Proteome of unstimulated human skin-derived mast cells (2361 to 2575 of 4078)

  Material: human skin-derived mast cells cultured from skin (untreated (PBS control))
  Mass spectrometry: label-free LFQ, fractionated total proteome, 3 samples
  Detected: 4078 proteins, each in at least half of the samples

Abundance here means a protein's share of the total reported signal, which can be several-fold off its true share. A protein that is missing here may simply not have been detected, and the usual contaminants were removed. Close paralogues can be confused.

2361. DENND4C, DENN domain-containing protein 4C — 21 ppm
2362. TUBA4A, Tubulin alpha-4A chain — 21 ppm
2363. WBP11, WW domain-binding protein 11 — 21 ppm
2364. SHPK, Sedoheptulokinase — 21 ppm
2365. CTBS, Di-N-acetylchitobiase — 21 ppm
2366. ZC3HC1, Zinc finger C3HC-type protein 1 — 21 ppm
2367. PGRMC2, Membrane-associated progesterone receptor component 2 — 21 ppm
2368. CLNS1A, Methylosome subunit pICln — 21 ppm
2369. ATL1, Atlastin-1 — 21 ppm
2370. ATP6V0A2, V-type proton ATPase 116 kDa subunit a 2 — 21 ppm
2371. ALAD, Delta-aminolevulinic acid dehydratase — 21 ppm
2372. KIF11, Kinesin-like protein KIF11 — 20 ppm
2373. MSI2, RNA-binding protein Musashi homolog 2 — 20 ppm
2374. PTGES2, Prostaglandin E synthase 2 — 20 ppm
2375. WBP2, WW domain-binding protein 2 — 20 ppm
2376. ATP6V0A1, V-type proton ATPase 116 kDa subunit a 1 — 20 ppm
2377. TTLL12, Tubulin--tyrosine ligase-like protein 12 — 20 ppm
2378. CHAMP1, Chromosome alignment-maintaining phosphoprotein 1 — 20 ppm
2379. NHLRC2, NHL repeat-containing protein 2 — 20 ppm
2380. PIR, Pirin — 20 ppm
2381. STX4, Syntaxin-4 — 20 ppm
2382. CDK11B, Cyclin-dependent kinase 11B — 20 ppm
2383. CIB1, Calcium and integrin-binding protein 1 — 20 ppm
2384. CLYBL, Citramalyl-CoA lyase, mitochondrial — 20 ppm
2385. PAXX, Protein PAXX — 20 ppm
2386. TMA7, Translation machinery-associated protein 7 — 20 ppm
2387. ARID1A, AT-rich interactive domain-containing protein 1A — 20 ppm
2388. RAVER1, Ribonucleoprotein PTB-binding 1 — 20 ppm
2389. DRG2, Developmentally-regulated GTP-binding protein 2 — 20 ppm
2390. MTR, Methionine synthase — 20 ppm
2391. CSNK2A2, Casein kinase II subunit alpha' — 20 ppm
2392. NDST2, Bifunctional heparan sulfate N-deacetylase/N-sulfotransferase 2 — 20 ppm
2393. ANKHD1, Ankyrin repeat and KH domain-containing protein 1 — 20 ppm
2394. NVL, Nuclear valosin-containing protein-like — 20 ppm
2395. TRIO, Triple functional domain protein — 20 ppm
2396. STX12, Syntaxin-12 — 20 ppm
2397. WDR18, WD repeat-containing protein 18 — 20 ppm
2398. SPPL2A, Signal peptide peptidase-like 2A — 20 ppm
2399. SMARCD2, SWI/SNF-related matrix-associated actin-dependent regulator of chromatin subfamily D member 2 — 20 ppm
2400. CSTF1, Cleavage stimulation factor subunit 1 — 20 ppm
2401. CHMP3, Charged multivesicular body protein 3 — 20 ppm
2402. PNPO, Pyridoxine-5'-phosphate oxidase — 20 ppm
2403. MAP1LC3B/MAP1LC3B2, Microtubule-associated protein 1 light chain 3 beta — 20 ppm
2404. ACADSB, Short/branched chain specific acyl-CoA dehydrogenase, mitochondrial — 20 ppm
2405. CHMP2A, Charged multivesicular body protein 2a — 20 ppm
2406. CCDC43, Coiled-coil domain-containing protein 43 — 20 ppm
2407. LSG1, Large subunit GTPase 1 homolog — 20 ppm
2408. NCOA4, Nuclear receptor coactivator 4 — 20 ppm
2409. UBE2Q1, Ubiquitin-conjugating enzyme E2 Q1 — 20 ppm
2410. TUBB6, Tubulin beta-6 chain — 20 ppm
2411. MAP7D3, MAP7 domain-containing protein 3 — 19 ppm
2412. SLC35A4, SLC35A4 upstream open reading frame protein — 19 ppm
2413. PEA15, Astrocytic phosphoprotein PEA-15 — 19 ppm
2414. CHMP1B, Charged multivesicular body protein 1b — 19 ppm
2415. RRP9, U3 small nucleolar RNA-interacting protein 2 — 19 ppm
2416. TIMM50, Mitochondrial import inner membrane translocase subunit TIM50 — 19 ppm
2417. GPAT3, Glycerol-3-phosphate acyltransferase 3 — 19 ppm
2418. EEF2K, Eukaryotic elongation factor 2 kinase — 19 ppm
2419. EXOSC7, Exosome complex component RRP42 — 19 ppm
2420. TICAM2/TMED7, TIR domain-containing adapter molecule 2 — 19 ppm
2421. C12orf57, Protein C10 — 19 ppm
2422. ARMT1, Damage-control phosphatase ARMT1 — 19 ppm
2423. C19orf25, UPF0449 protein C19orf25 — 19 ppm
2424. SPIRE1, Protein spire homolog 1 — 19 ppm
2425. TOR1AIP2, Torsin-1A-interacting protein 2 — 19 ppm
2426. NIT1, Deaminated glutathione amidase — 19 ppm
2427. USP4, Ubiquitin carboxyl-terminal hydrolase 4 — 19 ppm
2428. DHTKD1, 2-oxoadipate dehydrogenase complex component E1 — 19 ppm
2429. HDAC1, Histone deacetylase 1 — 19 ppm
2430. YIPF3, Protein YIPF3 — 19 ppm
2431. IPO9, Importin-9 — 19 ppm
2432. VTA1, Vacuolar protein sorting-associated protein VTA1 homolog — 19 ppm
2433. MRPL50, Large ribosomal subunit protein mL50 — 19 ppm
2434. AHCYL1, S-adenosylhomocysteine hydrolase-like protein 1 — 19 ppm
2435. PPM1B, Protein phosphatase 1B — 19 ppm
2436. MRPS16, Small ribosomal subunit protein bS16m — 19 ppm
2437. RNF214, RING finger protein 214 — 19 ppm
2438. IL1RN, Interleukin-1 receptor antagonist protein — 19 ppm
2439. VPS18, Vacuolar protein sorting-associated protein 18 homolog — 19 ppm
2440. MPV17, Mitochondrial inner membrane protein Mpv17 — 19 ppm
2441. CASP7, Caspase-7 — 19 ppm
2442. TTYH2, Protein tweety homolog 2 — 19 ppm
2443. MTX1, Metaxin-1 — 19 ppm
2444. COG7, Conserved oligomeric Golgi complex subunit 7 — 19 ppm
2445. MAP2K3, Dual specificity mitogen-activated protein kinase kinase 3 — 19 ppm
2446. BLOC1S3, Biogenesis of lysosome-related organelles complex 1 subunit 3 — 19 ppm
2447. LUC7L3, Luc7-like protein 3 — 19 ppm
2448. ARFGAP2, ADP-ribosylation factor GTPase-activating protein 2 — 19 ppm
2449. ARFGEF2, Brefeldin A-inhibited guanine nucleotide-exchange protein 2 — 19 ppm
2450. JPT2, Jupiter microtubule associated homolog 2 — 19 ppm
2451. COG1, Conserved oligomeric Golgi complex subunit 1 — 19 ppm
2452. POLR1A, DNA-directed RNA polymerase I subunit RPA1 — 19 ppm
2453. PGM3, Phosphoacetylglucosamine mutase — 19 ppm
2454. ECHDC1, Ethylmalonyl-CoA decarboxylase — 19 ppm
2455. ZMPSTE24, CAAX prenyl protease 1 homolog — 19 ppm
2456. SIGLEC7, Sialic acid-binding Ig-like lectin 7 — 19 ppm
2457. SLC25A12, Electrogenic aspartate/glutamate antiporter SLC25A12, mitochondrial — 18 ppm
2458. OGT, UDP-N-acetylglucosamine--peptide N-acetylglucosaminyltransferase 110 kDa subunit — 18 ppm
2459. SLC2A6, Solute carrier family 2, facilitated glucose transporter member 6 — 18 ppm
2460. ERAP2, Endoplasmic reticulum aminopeptidase 2 — 18 ppm
2461. RUNX1, Runt-related transcription factor 1 — 18 ppm
2462. ZZEF1, Zinc finger ZZ-type and EF-hand domain-containing protein 1 — 18 ppm
2463. XPC, DNA repair protein complementing XP-C cells — 18 ppm
2464. SHMT1, Serine hydroxymethyltransferase, cytosolic — 18 ppm
2465. ATP1B1, Sodium/potassium-transporting ATPase subunit beta-1 — 18 ppm
2466. PIK3C3, Phosphatidylinositol 3-kinase catalytic subunit type 3 — 18 ppm
2467. FNDC3A, Fibronectin type-III domain-containing protein 3A — 18 ppm
2468. PPP1R12C, Protein phosphatase 1 regulatory subunit 12C — 18 ppm
2469. DCTN4, Dynactin subunit 4 — 18 ppm
2470. AASDHPPT, L-aminoadipate-semialdehyde dehydrogenase-phosphopantetheinyl transferase — 18 ppm
2471. SYTL4, Synaptotagmin-like protein 4 — 18 ppm
2472. AGPAT5, 1-acyl-sn-glycerol-3-phosphate acyltransferase epsilon — 18 ppm
2473. RAB29, Ras-related protein Rab-7L1 — 18 ppm
2474. TOMM40, Mitochondrial import receptor subunit TOM40 homolog — 18 ppm
2475. NEK7, Serine/threonine-protein kinase Nek7 — 18 ppm
2476. GNPTAB, N-acetylglucosamine-1-phosphotransferase subunits alpha/beta — 18 ppm
2477. DRG1, Developmentally-regulated GTP-binding protein 1 — 18 ppm
2478. ANKRD13A, Ankyrin repeat domain-containing protein 13A — 18 ppm
2479. EFR3A, Protein EFR3 homolog A — 18 ppm
2480. DHX8, ATP-dependent RNA helicase DHX8 — 18 ppm
2481. SRSF4, Serine/arginine-rich splicing factor 4 — 18 ppm
2482. ARHGEF40, Rho guanine nucleotide exchange factor 40 — 18 ppm
2483. CBR3, Carbonyl reductase [NADPH] 3 — 18 ppm
2484. NUP58, Nucleoporin p58/p45 — 18 ppm
2485. HMGCS1, Hydroxymethylglutaryl-CoA synthase, cytoplasmic — 18 ppm
2486. ANKRD27, Ankyrin repeat domain-containing protein 27 — 18 ppm
2487. IDH3G, Isocitrate dehydrogenase [NAD] subunit gamma, mitochondrial — 18 ppm
2488. MICAL1, [F-actin]-monooxygenase MICAL1 — 18 ppm
2489. OSBPL1A, Oxysterol-binding protein-related protein 1 — 18 ppm
2490. NDUFB9, NADH dehydrogenase [ubiquinone] 1 beta subcomplex subunit 9 — 18 ppm
2491. RMDN3, Regulator of microtubule dynamics protein 3 — 18 ppm
2492. PDCD11, Protein RRP5 homolog — 18 ppm
2493. SEC24A, Protein transport protein Sec24A — 18 ppm
2494. PRKAB1, 5'-AMP-activated protein kinase subunit beta-1 — 18 ppm
2495. BCS1L, Mitochondrial chaperone BCS1 — 18 ppm
2496. IPO8, Importin-8 — 18 ppm
2497. NUFIP2, FMR1-interacting protein NUFIP2 — 18 ppm
2498. TBL1XR1, F-box-like/WD repeat-containing protein TBL1XR1 — 18 ppm
2499. WDR5, WD repeat-containing protein 5 — 18 ppm
2500. GMFB, Glia maturation factor beta — 18 ppm
2501. COMT, Catechol O-methyltransferase — 18 ppm
2502. BRD4, Bromodomain-containing protein 4 — 17 ppm
2503. HMBS, Porphobilinogen deaminase — 17 ppm
2504. TRIM24, Transcription intermediary factor 1-alpha — 17 ppm
2505. DDB2, DNA damage-binding protein 2 — 17 ppm
2506. NDUFV2, NADH dehydrogenase [ubiquinone] flavoprotein 2, mitochondrial — 17 ppm
2507. NDUFB11, NADH dehydrogenase [ubiquinone] 1 beta subcomplex subunit 11, mitochondrial — 17 ppm
2508. GDAP2, Ganglioside-induced differentiation-associated protein 2 — 17 ppm
2509. STAM2, Signal transducing adapter molecule 2 — 17 ppm
2510. UBE2Z, Ubiquitin-conjugating enzyme E2 Z — 17 ppm
2511. ADK, Adenosine kinase — 17 ppm
2512. CPSF7, Cleavage and polyadenylation specificity factor subunit 7 — 17 ppm
2513. SAMD9L, Sterile alpha motif domain-containing protein 9-like — 17 ppm
2514. HEBP1, Heme-binding protein 1 — 17 ppm
2515. MTX2, Metaxin-2 — 17 ppm
2516. HMGN4, High mobility group nucleosome-binding domain-containing protein 4 — 17 ppm
2517. JAK1, Tyrosine-protein kinase JAK1 — 17 ppm
2518. COMMD7, COMM domain-containing protein 7 — 17 ppm
2519. HBS1L, HBS1-like protein — 17 ppm
2520. POGZ, Pogo transposable element with ZNF domain — 17 ppm
2521. TIMM8A, Mitochondrial import inner membrane translocase subunit Tim8 A — 17 ppm
2522. COG3, Conserved oligomeric Golgi complex subunit 3 — 17 ppm
2523. COASY, Bifunctional coenzyme A synthase — 17 ppm
2524. SSH2, Protein phosphatase Slingshot homolog 2 — 17 ppm, seen in 2 of 3
2525. BNIP1, Vesicle transport protein SEC20 — 17 ppm
2526. PSMB10, Proteasome subunit beta type-10 — 17 ppm
2527. NQO1, NAD(P)H dehydrogenase [quinone] 1 — 17 ppm
2528. DNTTIP2, Deoxynucleotidyltransferase terminal-interacting protein 2 — 17 ppm
2529. RWDD1, RWD domain-containing protein 1 — 17 ppm
2530. RNF40, E3 ubiquitin-protein ligase BRE1B — 17 ppm
2531. TUBA1C, Tubulin alpha-1C chain — 17 ppm
2532. NUDT16L1, Tudor-interacting repair regulator protein — 17 ppm
2533. CPSF2, Cleavage and polyadenylation specificity factor subunit 2 — 17 ppm
2534. CCZ1/CCZ1B, Vacuolar fusion protein CCZ1 homolog — 17 ppm
2535. AUH, Methylglutaconyl-CoA hydratase, mitochondrial — 17 ppm
2536. FKBP8, Peptidyl-prolyl cis-trans isomerase FKBP8 — 17 ppm
2537. SPNS1, Protein spinster homolog 1 — 17 ppm
2538. EIF3K, Eukaryotic translation initiation factor 3 subunit K — 17 ppm
2539. MAPKAPK2, MAP kinase-activated protein kinase 2 — 17 ppm
2540. ACOT11, Acyl-coenzyme A thioesterase 11 — 17 ppm
2541. XPO5, Exportin-5 — 17 ppm
2542. HMOX2, Heme oxygenase 2 — 17 ppm
2543. RBM26, RNA-binding protein 26 — 17 ppm
2544. GLTP, Glycolipid transfer protein — 17 ppm
2545. WIPF1, WAS/WASL-interacting protein family member 1 — 16 ppm
2546. STRN, Striatin — 16 ppm
2547. RIPK1, Receptor-interacting serine/threonine-protein kinase 1 — 16 ppm
2548. IL4I1, L-amino-acid oxidase — 16 ppm
2549. WDR36, WD repeat-containing protein 36 — 16 ppm
2550. VAMP3, Vesicle-associated membrane protein 3 — 16 ppm
2551. CWC15, Spliceosome-associated protein CWC15 homolog — 16 ppm
2552. PRNP, Major prion protein — 16 ppm
2553. RPE, Ribulose-phosphate 3-epimerase — 16 ppm
2554. SLC27A2, Long-chain fatty acid transport protein 2 — 16 ppm
2555. PRKCE, Protein kinase C epsilon type — 16 ppm
2556. RAB20, Ras-related protein Rab-20 — 16 ppm
2557. GGA2, ADP-ribosylation factor-binding protein GGA2 — 16 ppm
2558. REM1, GTP-binding protein REM 1 — 16 ppm
2559. BCL2L13, Bcl-2-like protein 13 — 16 ppm
2560. WDR13, WD repeat-containing protein 13 — 16 ppm
2561. ANK3, Ankyrin-3 — 16 ppm
2562. HMGN5, High mobility group nucleosome-binding domain-containing protein 5 — 16 ppm
2563. TRAPPC12, Trafficking protein particle complex subunit 12 — 16 ppm
2564. TRAPPC4, Trafficking protein particle complex subunit 4 — 16 ppm
2565. RAP2B, Ras-related protein Rap-2b — 16 ppm
2566. TMX4, Thioredoxin-related transmembrane protein 4 — 16 ppm
2567. NLN, Neurolysin, mitochondrial — 16 ppm
2568. SNW1, SNW domain-containing protein 1 — 16 ppm
2569. STT3A, Dolichyl-diphosphooligosaccharide--protein glycosyltransferase subunit STT3A — 16 ppm
2570. SCAMP1, Secretory carrier-associated membrane protein 1 — 16 ppm
2571. RRP12, RRP12-like protein — 16 ppm
2572. EIF3J, Eukaryotic translation initiation factor 3 subunit J — 16 ppm
2573. DCUN1D1, DCN1-like protein 1 — 16 ppm
2574. GABARAP/GABARAPL1, Gamma-aminobutyric acid receptor-associated protein — 16 ppm
2575. RDH13, Retinol dehydrogenase 13 — 16 ppm